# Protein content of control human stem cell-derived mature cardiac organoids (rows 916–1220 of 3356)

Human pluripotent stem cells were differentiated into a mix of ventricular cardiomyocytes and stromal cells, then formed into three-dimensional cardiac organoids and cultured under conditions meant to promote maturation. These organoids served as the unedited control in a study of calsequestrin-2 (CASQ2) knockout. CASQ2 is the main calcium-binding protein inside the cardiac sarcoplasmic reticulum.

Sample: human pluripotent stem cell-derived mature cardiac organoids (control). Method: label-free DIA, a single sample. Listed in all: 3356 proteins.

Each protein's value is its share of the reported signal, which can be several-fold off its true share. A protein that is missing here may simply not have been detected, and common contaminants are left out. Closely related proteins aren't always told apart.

| gene | protein | share (%) |
| --- | --- | --- |
| MARS1 | Methionine--tRNA ligase, cytoplasmic | 0.014 |
| NT5DC3 | 5'-nucleotidase domain-containing protein 3 | 0.014 |
| SAFB | Scaffold attachment factor B1 | 0.014 |
| LAMP1 | Lysosome-associated membrane glycoprotein 1 | 0.014 |
| PSMD3 | 26S proteasome non-ATPase regulatory subunit 3 | 0.014 |
| AIMP2 | Aminoacyl tRNA synthase complex-interacting multifunctional protein 2 | 0.014 |
| EHD4 | EH domain-containing protein 4 | 0.014 |
| RMDN1 | Regulator of microtubule dynamics protein 1 | 0.014 |
| ENO2 | Gamma-enolase | 0.014 |
| CPT2 | Carnitine O-palmitoyltransferase 2, mitochondrial | 0.014 |
| EXOSC9 | Exosome complex component RRP45 | 0.014 |
| PMPCA | Mitochondrial-processing peptidase subunit alpha | 0.014 |
| PAFAH1B2 | Platelet-activating factor acetylhydrolase IB subunit alpha2 | 0.014 |
| NSF | Vesicle-fusing ATPase | 0.014 |
| FARSB | Phenylalanine--tRNA ligase beta subunit | 0.014 |
| EMC1 | ER membrane protein complex subunit 1 | 0.014 |
| RTRAF | RNA transcription, translation and transport factor protein | 0.014 |
| EI24 | Etoposide-induced protein 2.4 homolog | 0.014 |
| LMNB2 | Lamin-B2 | 0.014 |
| LYPLA1 | Acyl-protein thioesterase 1 | 0.014 |
| ADH5 | Alcohol dehydrogenase class-3 | 0.013 |
| MRPL37 | Large ribosomal subunit protein mL37 | 0.013 |
| DBI | Acyl-CoA-binding protein | 0.013 |
| TMEM97 | Sigma intracellular receptor 2 | 0.013 |
| YBX3 | Y-box-binding protein 3 | 0.013 |
| ACAD9 | Complex I assembly factor ACAD9, mitochondrial | 0.013 |
| DCTN2 | Dynactin subunit 2 | 0.013 |
| ACAD8 | Isobutyryl-CoA dehydrogenase, mitochondrial | 0.013 |
| TIMP3 | Metalloproteinase inhibitor 3 | 0.013 |
| HIBCH | 3-hydroxyisobutyryl-CoA hydrolase, mitochondrial | 0.013 |
| CAND1 | Cullin-associated NEDD8-dissociated protein 1 | 0.013 |
| SUGP2 | SURP and G-patch domain-containing protein 2 | 0.013 |
| NASP | Nuclear autoantigenic sperm protein | 0.013 |
| AIMP1 | Aminoacyl tRNA synthase complex-interacting multifunctional protein 1 | 0.013 |
| PAFAH1B3 | Platelet-activating factor acetylhydrolase IB subunit alpha1 | 0.013 |
| HSPB8 | Heat shock protein beta-8 | 0.013 |
| NUDT21 | Cleavage and polyadenylation specificity factor subunit 5 | 0.013 |
| TIMM44 | Mitochondrial import inner membrane translocase subunit TIM44 | 0.013 |
| TNC | Tenascin | 0.013 |
| DARS2 | Aspartate--tRNA ligase, mitochondrial | 0.013 |
| TMT1A | Thiol S-methyltransferase TMT1A | 0.013 |
| DNAJB6 | DnaJ homolog subfamily B member 6 | 0.013 |
| TFAM | Transcription factor A, mitochondrial | 0.013 |
| PRMT1 | Protein arginine N-methyltransferase 1 | 0.013 |
| NPC2 | NPC intracellular cholesterol transporter 2 | 0.013 |
| NUDT19 | Acyl-coenzyme A diphosphatase NUDT19 | 0.013 |
| PCMT1 | Protein-L-isoaspartate(D-aspartate) O-methyltransferase | 0.013 |
| SF3A2 | Splicing factor 3A subunit 2 | 0.013 |
| NDUFB9 | NADH dehydrogenase [ubiquinone] 1 beta subcomplex subunit 9 | 0.013 |
| PSMB6 | Proteasome subunit beta type-6 | 0.013 |
| POPDC1 | Popeye domain-containing protein 1 | 0.013 |
| COA3 | Cytochrome c oxidase assembly factor 3 homolog, mitochondrial | 0.013 |
| GLB1 | Beta-galactosidase | 0.013 |
| FXR1 | RNA-binding protein FXR1 | 0.013 |
| LRRC47 | Leucine-rich repeat-containing protein 47 | 0.013 |
| CAPN1 | Calpain-1 catalytic subunit | 0.013 |
| QNG1 | Queuosine 5'-phosphate N-glycosylase/hydrolase | 0.013 |
| MCCC2 | Methylcrotonoyl-CoA carboxylase beta chain, mitochondrial | 0.013 |
| MRPL32 | Large ribosomal subunit protein bL32m | 0.013 |
| PRPS1 | Ribose-phosphate pyrophosphokinase 1 | 0.013 |
| VARS1 | Valine--tRNA ligase | 0.013 |
| ARMCX1 | Armadillo repeat-containing X-linked protein 1 | 0.013 |
| SEC31A | Protein transport protein Sec31A | 0.013 |
| PTGES2 | Prostaglandin E synthase 2 | 0.013 |
| NPEPPS | Puromycin-sensitive aminopeptidase | 0.013 |
| HYOU1 | Hypoxia up-regulated protein 1 | 0.013 |
| AK1 | Adenylate kinase isoenzyme 1 | 0.013 |
| SUPT16H | FACT complex subunit SPT16 | 0.013 |
| SAR1A | Small COPII coat GTPase SAR1A | 0.013 |
| LAP3 | Cytosol aminopeptidase | 0.013 |
| CHST14 | Carbohydrate sulfotransferase 14 | 0.013 |
| TIMM8A | Mitochondrial import inner membrane translocase subunit Tim8 A | 0.013 |
| BCKDHA | 2-oxoisovalerate dehydrogenase subunit alpha, mitochondrial | 0.013 |
| DPYSL2 | Dihydropyrimidinase-related protein 2 | 0.013 |
| NDUFC2 | NADH dehydrogenase [ubiquinone] 1 subunit C2 | 0.013 |
| LETM1 | Mitochondrial proton/calcium exchanger protein | 0.013 |
| ACP1 | Low molecular weight phosphotyrosine protein phosphatase | 0.013 |
| TECR | Very-long-chain enoyl-CoA reductase | 0.013 |
| MMAB | Corrinoid adenosyltransferase MMAB | 0.013 |
| CTNNA3 | Catenin alpha-3 | 0.013 |
| GSR | Glutathione reductase, mitochondrial | 0.013 |
| MTX2 | Metaxin-2 | 0.013 |
| MRPL58 | Large ribosomal subunit protein mL62 | 0.013 |
| NMT1 | Glycylpeptide N-tetradecanoyltransferase 1 | 0.013 |
| COPA | Coatomer subunit alpha | 0.013 |
| VPS35 | Vacuolar protein sorting-associated protein 35 | 0.013 |
| PSPC1 | Paraspeckle component 1 | 0.013 |
| DCXR | L-xylulose reductase | 0.013 |
| SNRPA | U1 small nuclear ribonucleoprotein A | 0.012 |
| APMAP | Adipocyte plasma membrane-associated protein | 0.012 |
| FKBP9 | Peptidyl-prolyl cis-trans isomerase FKBP9 | 0.012 |
| PSMC5 | 26S proteasome regulatory subunit 8 | 0.012 |
| HSDL2 | Hydroxysteroid dehydrogenase-like protein 2 | 0.012 |
| RTCB | RNA-splicing ligase RtcB homolog | 0.012 |
| TPP2 | Tripeptidyl-peptidase 2 | 0.012 |
| SF3B2 | Splicing factor 3B subunit 2 | 0.012 |
| QARS1 | Glutamine--tRNA ligase | 0.012 |
| SNRPD1 | Small nuclear ribonucleoprotein Sm D1 | 0.012 |
| EPDR1 | Mammalian ependymin-related protein 1 | 0.012 |
| LSS | Lanosterol synthase | 0.012 |
| PCYOX1 | Prenylcysteine oxidase 1 | 0.012 |
| DSG2 | Desmoglein-2 | 0.012 |
| KIF5B | Kinesin-1 heavy chain | 0.012 |
| NDUFS5 | NADH dehydrogenase [ubiquinone] iron-sulfur protein 5 | 0.012 |
| ARHGDIA | Rho GDP-dissociation inhibitor 1 | 0.012 |
| FKBP10 | Peptidyl-prolyl cis-trans isomerase FKBP10 | 0.012 |
| RCN2 | Reticulocalbin-2 | 0.012 |
| CCAR2 | Cell cycle and apoptosis regulator protein 2 | 0.012 |
| ADD1 | Alpha-adducin | 0.012 |
| ELMOD2 | ELMO domain-containing protein 2 | 0.012 |
| MYL6 | Myosin light polypeptide 6 | 0.012 |
| MRPL39 | Large ribosomal subunit protein mL39 | 0.012 |
| SCCPDH | Saccharopine dehydrogenase-like oxidoreductase | 0.012 |
| MCCC1 | Methylcrotonoyl-CoA carboxylase subunit alpha, mitochondrial | 0.012 |
| MB | Myoglobin | 0.012 |
| RAB21 | Ras-related protein Rab-21 | 0.012 |
| FERMT2 | Fermitin family homolog 2 | 0.012 |
| CRAT | Carnitine O-acetyltransferase | 0.012 |
| OBSL1 | Obscurin-like protein 1 | 0.012 |
| MRPS5 | Small ribosomal subunit protein uS5m | 0.012 |
| ISYNA1 | Inositol-3-phosphate synthase 1 | 0.012 |
| CPT1B | Carnitine O-palmitoyltransferase 1, muscle isoform | 0.012 |
| ACSL3 | Fatty acid CoA ligase Acsl3 | 0.012 |
| AP2B1 | AP-2 complex subunit beta | 0.012 |
| SF3A3 | Splicing factor 3A subunit 3 | 0.012 |
| OXSM | 3-oxoacyl-[acyl-carrier-protein] synthase, mitochondrial | 0.012 |
| SEC61B | Protein transport protein Sec61 subunit beta | 0.012 |
| CLDN6 | Claudin-6 | 0.012 |
| SEC22B | Vesicle-trafficking protein SEC22b | 0.012 |
| CYB5A | Cytochrome b5 | 0.012 |
| POR | NADPH--cytochrome P450 reductase | 0.012 |
| NXF1 | Nuclear RNA export factor 1 | 0.012 |
| SEC23A | Protein transport protein Sec23A | 0.012 |
| MRPS27 | Small ribosomal subunit protein mS27 | 0.012 |
| PSMC1 | 26S proteasome regulatory subunit 4 | 0.012 |
| BDH1 | D-beta-hydroxybutyrate dehydrogenase, mitochondrial | 0.012 |
| CRIP1 | Cysteine-rich protein 1 | 0.012 |
| API5 | Apoptosis inhibitor 5 | 0.012 |
| CAPN2 | Calpain-2 catalytic subunit | 0.012 |
| GET3 | ATPase GET3 | 0.012 |
| PSMD12 | 26S proteasome non-ATPase regulatory subunit 12 | 0.012 |
| HDGFL3 | Hepatoma-derived growth factor-related protein 3 | 0.012 |
| GSTO1 | Glutathione S-transferase omega-1 | 0.012 |
| AP2A1 | AP-2 complex subunit alpha-1 | 0.012 |
| SSRP1 | FACT complex subunit SSRP1 | 0.012 |
| HNRNPLL | Heterogeneous nuclear ribonucleoprotein L-like | 0.011 |
| EXD2 | Exonuclease 3'-5' domain-containing protein 2 | 0.011 |
| NAPA | Alpha-soluble NSF attachment protein | 0.011 |
| STRN | Striatin | 0.011 |
| METAP1 | Methionine aminopeptidase 1 | 0.011 |
| RANBP2 | E3 SUMO-protein ligase RanBP2 | 0.011 |
| PLIN3 | Perilipin-3 | 0.011 |
| C8orf82 | UPF0598 protein C8orf82 | 0.011 |
| CTSA | Lysosomal protective protein | 0.011 |
| MRPS14 | Small ribosomal subunit protein uS14m | 0.011 |
| ERMP1 | Endoplasmic reticulum metallopeptidase 1 | 0.011 |
| SLC3A2 | Amino acid transporter heavy chain SLC3A2 | 0.011 |
| HIBADH | 3-hydroxyisobutyrate dehydrogenase, mitochondrial | 0.011 |
| HSDL1 | Inactive hydroxysteroid dehydrogenase-like protein 1 | 0.011 |
| MT-ND5 | NADH-ubiquinone oxidoreductase chain 5 | 0.011 |
| PON2 | Serum paraoxonase/arylesterase 2 | 0.011 |
| PRPF8 | Pre-mRNA-processing-splicing factor 8 | 0.011 |
| OPLAH | 5-oxoprolinase | 0.011 |
| NDUFB7 | NADH dehydrogenase [ubiquinone] 1 beta subcomplex subunit 7 | 0.011 |
| GART | Trifunctional purine biosynthetic protein adenosine-3 | 0.011 |
| SF3B6 | Splicing factor 3B subunit 6 | 0.011 |
| KDELR1 | ER lumen protein-retaining receptor 1 | 0.011 |
| ARPC2 | Actin-related protein 2/3 complex subunit 2 | 0.011 |
| MAT2A | S-adenosylmethionine synthase isoform type-2 | 0.011 |
| MAP4K4 | Mitogen-activated protein kinase kinase kinase kinase 4 | 0.011 |
| MLYCD | Malonyl-CoA decarboxylase, mitochondrial | 0.011 |
| EIF4A2 | Eukaryotic initiation factor 4A-II | 0.011 |
| SNRNP200 | U5 small nuclear ribonucleoprotein 200 kDa helicase | 0.011 |
| AQR | RNA helicase aquarius | 0.011 |
| LAMA4 | Laminin subunit alpha-4 | 0.011 |
| SPAG7 | Sperm-associated antigen 7 | 0.011 |
| SNRPB2 | U2 small nuclear ribonucleoprotein B'' | 0.011 |
| SCP2 | Sterol carrier protein 2 | 0.011 |
| PYGL | Glycogen phosphorylase, liver form | 0.011 |
| PTBP1 | Polypyrimidine tract-binding protein 1 | 0.011 |
| BAG2 | BAG family molecular chaperone regulator 2 | 0.011 |
| DNAJB11 | DnaJ homolog subfamily B member 11 | 0.011 |
| MTFR1L | Mitochondrial fission regulator 1-like | 0.011 |
| EPRS1 | Bifunctional glutamate/proline--tRNA ligase | 0.011 |
| EIF2S2 | Eukaryotic translation initiation factor 2 subunit 2 | 0.011 |
| USP5 | Ubiquitin carboxyl-terminal hydrolase 5 | 0.011 |
| CTTN | Src substrate cortactin | 0.011 |
| CD59 | CD59 glycoprotein | 0.011 |
| FAH | Fumarylacetoacetase | 0.011 |
| EHD1 | EH domain-containing protein 1 | 0.011 |
| PTMA | Prothymosin alpha | 0.011 |
| SKP1 | S-phase kinase-associated protein 1 | 0.011 |
| GNA11 | Guanine nucleotide-binding protein subunit alpha-11 | 0.011 |
| PTGR3 | Prostaglandin reductase 3 | 0.011 |
| EIF5 | Eukaryotic translation initiation factor 5 | 0.011 |
| RCN1 | Reticulocalbin-1 | 0.011 |
| MSI2 | RNA-binding protein Musashi homolog 2 | 0.011 |
| USP14 | Ubiquitin carboxyl-terminal hydrolase 14 | 0.011 |
| MRPL15 | Large ribosomal subunit protein uL15m | 0.011 |
| RAB14 | Ras-related protein Rab-14 | 0.011 |
| PALM2AKAP2 | PALM2-AKAP2 fusion protein | 0.011 |
| GCDH | Glutaryl-CoA dehydrogenase, mitochondrial | 0.011 |
| EIF2S3 | Eukaryotic translation initiation factor 2 subunit 3 | 0.011 |
| CLGN | Calmegin | 0.011 |
| COPB1 | Coatomer subunit beta | 0.011 |
| FAM98B | Protein FAM98B | 0.011 |
| TOP1 | DNA topoisomerase 1 | 0.011 |
| LMAN1 | Protein ERGIC-53 | 0.011 |
| MGST1 | Microsomal glutathione S-transferase 1 | 0.011 |
| PRSS35 | Inactive serine protease 35 | 0.011 |
| BCAT2 | Branched-chain-amino-acid aminotransferase, mitochondrial | 0.011 |
| SCARB2 | Lysosome membrane protein 2 | 0.011 |
| RNPS1 | RNA-binding protein with serine-rich domain 1 | 0.011 |
| ITGAV | Integrin alpha-V | 0.01 |
| ARVCF | Splicing regulator ARVCF | 0.01 |
| MRPL19 | Large ribosomal subunit protein bL19m | 0.01 |
| NIPSNAP3A | Protein NipSnap homolog 3A | 0.01 |
| COPS4 | COP9 signalosome complex subunit 4 | 0.01 |
| PANK4 | 4'-phosphopantetheine phosphatase | 0.01 |
| MRPS22 | Small ribosomal subunit protein mS22 | 0.01 |
| USO1 | General vesicular transport factor p115 | 0.01 |
| MRPS23 | Small ribosomal subunit protein mS23 | 0.01 |
| SRSF5 | Serine/arginine-rich splicing factor 5 | 0.01 |
| AP2S1 | AP-2 complex subunit sigma | 0.01 |
| ALDH1B1 | Aldehyde dehydrogenase X, mitochondrial | 0.01 |
| NDUFB5 | NADH dehydrogenase [ubiquinone] 1 beta subcomplex subunit 5, mitochondrial | 0.01 |
| MCM5 | DNA replication licensing factor MCM5 | 0.01 |
| CPSF6 | Cleavage and polyadenylation specificity factor subunit 6 | 0.01 |
| ALDOC | Fructose-bisphosphate aldolase C | 0.01 |
| GTF2I | General transcription factor II-I | 0.01 |
| GPD2 | Glycerol-3-phosphate dehydrogenase, mitochondrial | 0.01 |
| HMGB3 | High mobility group protein B3 | 0.01 |
| GRWD1 | Glutamate-rich WD repeat-containing protein 1 | 0.01 |
| ESD | S-formylglutathione hydrolase | 0.01 |
| APOOL | MICOS complex subunit MIC27 | 0.01 |
| NUP210 | Nuclear pore membrane glycoprotein 210 | 0.01 |
| MICOS13 | MICOS complex subunit MIC13 | 0.01 |
| RAB1B | Ras-related protein Rab-1B | 0.01 |
| MOGS | Mannosyl-oligosaccharide glucosidase | 0.01 |
| SPCS2 | Signal peptidase complex subunit 2 | 0.01 |
| VAMP2 | Vesicle-associated membrane protein 2 | 0.01 |
| MRPS2 | Small ribosomal subunit protein uS2m | 0.01 |
| FDXR | NADPH:adrenodoxin oxidoreductase, mitochondrial | 0.01 |
| DDX18 | ATP-dependent RNA helicase DDX18 | 0.01 |
| PSMD14 | 26S proteasome non-ATPase regulatory subunit 14 | 0.01 |
| CSTB | Cystatin-B | 0.01 |
| FHL1 | Four and a half LIM domains protein 1 | 0.01 |
| UBE2N | Ubiquitin-conjugating enzyme E2 N | 0.01 |
| PGM1 | Phosphoglucomutase-1 | 0.01 |
| EMD | Emerin | 0.01 |
| MRPS18B | Small ribosomal subunit protein mS40 | 0.01 |
| JPH2 | Junctophilin-2 | 0.01 |
| CUL5 | Cullin-5 | 0.01 |
| MRPL4 | Large ribosomal subunit protein uL4m | 0.0099 |
| FIS1 | Mitochondrial fission 1 protein | 0.0098 |
| EIF3L | Eukaryotic translation initiation factor 3 subunit L | 0.0098 |
| WDR11 | WD repeat-containing protein 11 | 0.0098 |
| MTHFD1 | C-1-tetrahydrofolate synthase, cytoplasmic | 0.0098 |
| ANK2 | Ankyrin-2 | 0.0098 |
| ADCY5 | Adenylate cyclase type 5 | 0.0098 |
| MAPRE1 | Microtubule-associated protein RP/EB family member 1 | 0.0097 |
| HSPB6 | Heat shock protein beta-6 | 0.0097 |
| ABHD10 | Palmitoyl-protein thioesterase ABHD10, mitochondrial | 0.0097 |
| AKAP8 | A-kinase anchor protein 8 | 0.0097 |
| MAGED2 | Melanoma-associated antigen D2 | 0.0097 |
| SEPTIN5 | Septin-5 | 0.0097 |
| MRPL45 | Large ribosomal subunit protein mL45 | 0.0097 |
| SMARCC2 | SWI/SNF complex subunit SMARCC2 | 0.0097 |
| PSME1 | Proteasome activator complex subunit 1 | 0.0096 |
| ATAD1 | Outer mitochondrial transmembrane helix translocase | 0.0096 |
| PSMD13 | 26S proteasome non-ATPase regulatory subunit 13 | 0.0096 |
| DHX30 | ATP-dependent RNA helicase DHX30 | 0.0096 |
| BCAP31 | B-cell receptor-associated protein 31 | 0.0096 |
| ARL8B | ADP-ribosylation factor-like protein 8B | 0.0096 |
| THBS1 | Thrombospondin-1 | 0.0096 |
| ISOC2 | Isochorismatase domain-containing protein 2 | 0.0096 |
| ATP1B4 | Protein ATP1B4 | 0.0096 |
| PALLD | Palladin | 0.0096 |
| PSMD7 | 26S proteasome non-ATPase regulatory subunit 7 | 0.0096 |
| GARS1 | Glycine--tRNA ligase | 0.0095 |
| CTBP1 | C-terminal-binding protein 1 | 0.0095 |
| MRPL38 | Large ribosomal subunit protein mL38 | 0.0095 |
| LSM3 | U6 snRNA-associated Sm-like protein LSm3 | 0.0095 |
| MFN2 | Mitofusin-2 | 0.0095 |
| FDPS | Farnesyl pyrophosphate synthase | 0.0095 |
| ATP6V0D1 | V-type proton ATPase subunit d 1 | 0.0095 |
| CACNA2D1 | Voltage-dependent calcium channel subunit alpha-2/delta-1 | 0.0095 |
| GBE1 | 1,4-alpha-glucan-branching enzyme | 0.0094 |
| ATP2B1 | Plasma membrane calcium-transporting ATPase 1 | 0.0094 |
| CSNK2B | Casein kinase II subunit beta | 0.0094 |
| BDH2 | Dehydrogenase/reductase SDR family member 6 | 0.0094 |
| ACP2 | Lysosomal acid phosphatase | 0.0094 |
| ARMC1 | Armadillo repeat-containing protein 1 | 0.0094 |
| STT3B | Dolichyl-diphosphooligosaccharide--protein glycosyltransferase subunit STT3B | 0.0094 |
| SFRP1 | Secreted frizzled-related protein 1 | 0.0094 |
| SRRM2 | Serine/arginine repetitive matrix protein 2 | 0.0094 |
| CPOX | Oxygen-dependent coproporphyrinogen-III oxidase, mitochondrial | 0.0093 |
| IDH1 | Isocitrate dehydrogenase [NADP] cytoplasmic | 0.0093 |
| PRKRA | Interferon-inducible double-stranded RNA-dependent protein kinase activator A | 0.0093 |
| AK4 | Adenylate kinase 4, mitochondrial | 0.0093 |
| PDCD6IP | Programmed cell death 6-interacting protein | 0.0093 |
| RPL36AL | Ribosomal protein eL42-like | 0.0093 |
| MRPS35 | Small ribosomal subunit protein mS35 | 0.0093 |
| DCTN1 | Dynactin subunit 1 | 0.0092 |
| TMEM33 | Transmembrane protein 33 | 0.0092 |